# clpP1 ATP-dependent Clp protease proteolytic subunit, Clostridioides difficile

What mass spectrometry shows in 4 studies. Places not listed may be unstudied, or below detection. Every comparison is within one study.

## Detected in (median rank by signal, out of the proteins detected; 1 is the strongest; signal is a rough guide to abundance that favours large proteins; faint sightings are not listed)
cultured cells | no. 100 of 1600 (3 studies, 100 to 150)
cultured cells (Clostridioides difficile with Agathobacter rectalis) | no. 180 of 1700 (1 study)

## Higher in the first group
co-culture with Bifidobacterium longum (separated by transwell membrane, 10 h) vs monoculture [Clostridioides difficile ATCC 9689 cells grown in RCM medium in a transwell bottom chamber]: 1.9× (n=4)